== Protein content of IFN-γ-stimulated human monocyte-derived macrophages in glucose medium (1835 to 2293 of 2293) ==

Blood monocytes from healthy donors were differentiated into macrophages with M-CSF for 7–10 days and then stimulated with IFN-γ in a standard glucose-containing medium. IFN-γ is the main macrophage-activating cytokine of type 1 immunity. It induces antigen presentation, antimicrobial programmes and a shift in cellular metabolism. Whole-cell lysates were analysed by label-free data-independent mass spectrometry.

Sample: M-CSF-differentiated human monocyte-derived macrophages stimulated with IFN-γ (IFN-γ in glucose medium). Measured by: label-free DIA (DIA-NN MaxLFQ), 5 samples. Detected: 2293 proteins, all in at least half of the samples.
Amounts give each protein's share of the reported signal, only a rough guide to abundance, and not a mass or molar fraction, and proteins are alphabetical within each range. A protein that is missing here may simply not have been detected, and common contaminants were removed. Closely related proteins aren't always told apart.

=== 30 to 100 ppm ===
ABHD11; ABR; ACIN1; ACOX3; AK4; ARHGEF6; BAZ1B; BCAT1; BOLA2; BPGM; CAMK1; CARM1; CASP7; CAST; CCNY; CD2AP; CEPT1; CHMP3; CLPX; CMC4; CNPY4; COA3; COLEC10; CPSF1; CPSF7; CRYBG1.
CTSK; CWC15; DDX3Y; DEF6; DERA; DNPEP; DPT; ECM1; EIF3B; ENTPD1; ERBIN; ERLIN1; FASTKD5; FCN1; FDX1; FOXK1; GALC; GALNT1; GALNT5; GALNT7; GATC; GLB1L; GOLGB1; GXYLT1; HABP2; HAGH.
HCK; HDHD3; HLA-E; HNRNPAB; HPCAL1; HTT; IFI16; IKBKG; IL18; ILKAP; KIF13B; KLC1; KTN1; LACTB2; LARS1; LGALS8; LILRA6; LSM1; MAN2A1; MCCC2; MEAK7; METAP1; MIA3; MIOS; MRC2; MTHFD2.
MYLK; NADSYN1; NDUFB7; NDUFC2; NDUFS4; NEU1; NUDC; NUP54; OXA1L; PCNA; PDE4DIP; PDS5A; PFDN6; PGM1; PHGDH; PLA2G7; PLAA; PPP2R5D; PRAM1; PRDX6; PRPF3; PRXL2B; PSPC1; PTCD3; PUS1; RAB35.
RAPH1; RBM25; RBM47; RCSD1; RECQL; RELN; REPS1; RGS10; RPS19; SAE1; SARS2; SCAMP1; SERBP1; SF3A2; SGMS1; SLC12A7; SLC9A9; SLMAP; SMCHD1; SNTB2; SNX8; SPG7; STRAP; STX16; SYNCRIP; TARS1.
TCOF1; TMEM30A; TNXB; TPM3; TRAPPC5; TRPM2; UBXN4; UNC93B1; UROD; USP9X; UTRN; VSIR; VWA8; WASHC4; WDR18; WDR91; XRN2; YY1.

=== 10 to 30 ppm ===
AARS1; ABCB8; ACY1; ADAM17; ADAM9; ADAP1; ADAP2; AGFG1; AGL; AHCTF1; AIF1; ALAS1; ALCAM; ALDH1B1; AMFR; ANKRD44; ANP32E; AP1S2; AP3B1; AP3D1; AQR; ARAP1.
ARFGEF1; ATM; ATP6V0A2; BCKDHB; BRCC3; BTN2A1; CAB39; CARD9; CARS1; CCDC124; CCDC93; CD101; CD48; CHERP; CHMP5; CHST11; CKAP5; CMKLR1; CMPK1; CMPK2; CNN2; CNRIP1.
CNTN4; COA7; COQ7; CPSF2; CRAT; CSTF1; CTNND1; CYCS; DBT; DDRGK1; DDX18; DENND11; DICER1; DKC1; DMXL2; DPAGT1; DSTN; EIF3H; EIF4A2; EMC3; EML4; ENOPH1.
ERGIC2; ERGIC3; EVL; EXOC5; EXOSC4; FAM114A2; FAM98B; FAT1; FBN1; FBXO6; FGFR1; FNDC3A; GALK2; GAPVD1; GCN1; GGA2; GIMAP2; GMPS; GORASP1; GPD1L; GRK6; GSTM1.
GYS1; HACL1; HECTD3; HMGN2; HOOK3; HTATIP2; HTRA1; HUWE1; IDUA; IGFBP7; IKBKB; IKBKE; INF2; INTS1; INTS5; IRGQ; ITGA4; ITPRIP; ITSN2; JAG1; KIAA0319L; KIAA0930.
KIAA2013; L2HGDH; LAMC1; LARP1; LARP4B; LETM1; LGALS3BP; LIMA1; LIMD1; LPP; LUC7L3; M6PR; MAN1A2; MAPK3; MEGF10; MMAA; MOB2; MPI; MRE11; MROH1; MRPL12; MRPL35.
MRPL50; MRPS26; MRTO4; MTCH1; MTIF2; MTX2; MYD88; NAXE; NDRG3; NDUFAF2; NEK7; NEK9; NFS1; NIT1; NPLOC4; NPTN; NSDHL; NSFL1C; NT5C2; NT5DC2; NUDT2; NUP155.
OGT; OSBPL11; OSBPL8; OSBPL9; P3H1; PACS1; PBXIP1; PDAP1; PDCD5; PES1; PFKFB2; PFKFB3; PGM3; PGP; PHKB; PIGO; PIK3R4; PITPNA; PLD1; PLEKHO1; POM121C/POM121; PPFIBP2.
PPHLN1; PPIG; PPOX; PPP6R3; PRKCA; PRPF38B; PRPS1; PRPSAP2; PSMB3; PSMD2; PTDSS1; RAB11FIP1; RAB8A; RAD21; RBM15; RBM17; RBM8A; RBMS1/RBMS2; RILPL2; RMDN3; RMND1; RNF114.
RPA1; RPL36AL; RPS4Y1; RRAS; RTRAF; RUNX3; SART3; SCAF4; SCFD1; SCO2; SDCBP; SF3A3; SH3GLB2; SIDT2; SLC25A10; SLC25A12; SLC25A46; SLC2A3/SLC2A14; SLC38A9; SORBS3; SPRYD7; SPTBN1.
SRPRA; ST3GAL6; STAT6; STK11IP; STUB1; SUPT16H; SYVN1; TBC1D2; TBCE; TCERG1; TEP1; TGM2; THOC3; THOP1; TIA1; TIMM50; TLR1; TM9SF4; TMED2; TMT1B; TMX1; TNFSF13.
TRAPPC10; TRIM38; TRMT10C; TSNAX; UBR4; UGDH; UNC13D; USP10; USP24; USP4; VARS2; VBP1; VCAN; VIPAS39; VPS25; VPS33A; VPS41; VPS45; VTI1A; WDFY4; WDR26; WDR77.
YTHDC1; ZCCHC8; ZDHHC5; ZW10.

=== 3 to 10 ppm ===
ADNP; AGK; AKAP13; AKAP8; ARMT1; ARSD; BLTP3A; CILP; COPS2; DBR1; DNAJB1; EIF3G; FES; GALNT6; GHITM; GOSR2; GRPEL1; IFIH1; INTS14; MAP4; MAPRE1; MTX1; MVK; NAT1; NCOR1.
NDUFB3; NME6; NUP37; PPIL4; SERPINB10; SGTA; SLC4A7; SMPD4; SRSF11; TCF25; UBD; UTP4; VPS53; XAB2.

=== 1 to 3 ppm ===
DRG2; HACD3; RHEB; ZEB2.